Title: PP_3431, ThiJ/PfpI family protein in Pseudomonas putida [Q88HC9]

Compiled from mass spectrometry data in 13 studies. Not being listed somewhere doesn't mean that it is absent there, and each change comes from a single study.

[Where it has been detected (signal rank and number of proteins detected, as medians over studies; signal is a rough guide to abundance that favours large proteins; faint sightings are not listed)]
  cultured cells | no. 640 of 2000 (13 studies, middle half 430 to 760)

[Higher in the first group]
  fleQ deletion vs parent strain [engineered Pseudomonas putida KT2440 strain 2162 cells]: 2.1x (n=4)
  acetate vs glucose as carbon source [Pseudomonas putida KT2440 wild-type strain cultures]: 3.4x (n=3)
  evolved strain LSM1 vs parental strain JE3692, both in high sugar mixture medium [cells of engineered Pseudomonas putida KT2440 strains]: 2.3x (n=4)
  24 h vs 8 h in deepwell plates [Pseudomonas putida KT2440 engineered strain 2595]: 1.7x (n=3)
  24 h vs 8 h in tubes [Pseudomonas putida KT2440 engineered strain 2595]: 2.1x (n=3)
  48 h vs 8 h in tubes [Pseudomonas putida KT2440 engineered strain 2595]: 2.5x (n=3)
  CRISPRi of PP_0813, PP_0815, PP_1317 vs control strain [Pseudomonas putida KT2440 isoprenol-producing CRISPRi strains]: 2.5x (n=3)
  CRISPRi PP_0368+PP_0528+PP_0812 vs control strain [Pseudomonas putida KT2440 CRISPRi strains engineered for isoprenol production]: 1.9x (n=3)
  CRISPRi PP_0368+PP_0751+PP_0812+PP_0815 vs control strain [Pseudomonas putida KT2440 CRISPRi strains engineered for isoprenol production]: 1.8x (n=3)
  CRISPRi PP_0368+PP_0812+PP_0813+PP_0815 vs control strain [Pseudomonas putida KT2440 CRISPRi strains engineered for isoprenol production]: 1.7x (n=3)
  CRISPRi PP_0812+PP_0815+PP_4189 vs control strain [Pseudomonas putida KT2440 CRISPRi strains engineered for isoprenol production]: 1.5x (n=3); this study has 2 more such comparisons

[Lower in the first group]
  L-malate added to D-alanine vs D-alanine alone [engineered Pseudomonas putida KT2440 strain grown in M9 minimal medium]: 2.8x (n=3)
  isoprenol vs no isoprenol [Pseudomonas putida KT2440 strain HGL0496 cultured in M9 glucose medium]: 3.1x (n=3)
  isoprenol vs no isoprenol [Pseudomonas putida KT2440 strain HGL0640 cultured in M9 glucose medium]: 3x (n=3)
  glucose with acetate vs glucose alone [Pseudomonas putida KT2440 wild-type strain cultures]: 6.5x (n=3)
  CRISPRi of PP_0226, PP_2339, PP_3365 vs control strain [Pseudomonas putida KT2440 cultures]: 1.6x (n=3)
  CRISPRi PP_0368+PP_0751+PP_4189 vs control strain [Pseudomonas putida KT2440 CRISPRi strains engineered for isoprenol production]: 1.6x (n=3)
  CRISPRi PP_0751+PP_2136 vs control strain [Pseudomonas putida KT2440 CRISPRi strains engineered for isoprenol production]: 3.6x (n=3)
  CRISPRi PP_0812+PP_2136 vs control strain [Pseudomonas putida KT2440 CRISPRi strains engineered for isoprenol production]: 1.6x (n=3)